# Rattus norvegicus Ferritin light chain 1 (Ftl1)

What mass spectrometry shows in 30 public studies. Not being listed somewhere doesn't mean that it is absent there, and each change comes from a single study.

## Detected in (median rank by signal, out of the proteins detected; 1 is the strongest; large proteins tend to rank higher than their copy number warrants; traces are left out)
* NR8383 cells [no. 130 of 6000 (1 study)]
* periodontal ligament [no. 70 of 600 (1 study)]
* intestinal fluid [no. 110 of 480 (1 study)]
* spermatids [no. 410 of 4200 (1 study)]
* spermatocytes [no. 440 of 4300 (1 study)]
* kidney [no. 600 of 7600 (2 studies, 420 to 780)]
* spleen [no. 410 of 2600 (1 study)]
* liver [no. 480 of 2700 (8 studies, middle half 240 to 720)]
* Sertoli cells [no. 620 of 4400 (1 study)]
* cardiomyocyte-neuron co-culture [no. 540 of 2500 (1 study)]
* kidney tubules [no. 980 of 5900 (1 study)]
* skin [no. 380 of 780 (1 study)]
* heart primordium [no. 1300 of 7200 (1 study)]
* primitive heart tube [no. 1300 of 7100 (1 study)]
* biotube graft [no. 660 of 1600 (1 study)]
* glomerulus [no. 1300 of 6200 (1 study)]
* testis [no. 990 of 3000 (2 studies, 820 to 1100)]
* cardiomyocytes [no. 1300 of 4700 (2 studies, 950 to 1700)]
* cultured neuronal cells [no. 1800 of 6300 (1 study)]
* heart [no. 1600 of 4200 (3 studies, 310 to 2700)]
* atrial cardiomyocytes [no. 1600 of 4400 (1 study)]
* submandibular gland [no. 1700 of 4700 (1 study)]
* trigeminal ganglion [no. 1800 of 4800 (1 study)]
* ovary [no. 1300 of 2300 (1 study)]
* lung [no. 1600 of 2700 (1 study)]

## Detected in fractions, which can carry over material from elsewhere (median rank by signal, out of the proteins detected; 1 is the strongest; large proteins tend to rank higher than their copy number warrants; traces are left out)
* liver, microsomes [no. 210 of 5400 (1 study)]

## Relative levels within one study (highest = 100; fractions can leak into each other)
* liver 100, spleen 77, testis 38, heart 8, down to skeletal muscle 2
* microvascular fragment spheroids 100, angiotumoroids 16, tumor cell spheroids 9

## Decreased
* angiotumoroid (tumor cells plus microvascular fragments) vs microvascular fragment spheroid [angiotumoroids of primary rat breast tumor cells co-cultured with adipose-derived microvascular fragments in low-attachment culture vs spheroids of rat adipose-derived microvascular fragments grown in low-attachment culture]: 5.9× (n=4)
* doxorubicin vs saline [hearts of young Sprague-Dawley rats, males and females pooled]: 2.4× (n=6)
* pregnancy (day 18 of gestation) vs non-pregnant [liver of adult female Wistar rats]: 2.2× (n=7)

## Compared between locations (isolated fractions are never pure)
* kidney vs liver [Rattus norvegicus]: 3.3× lower (n=3)
* liver vs brain [Rattus norvegicus]: 23× higher (n=8, technical repeats)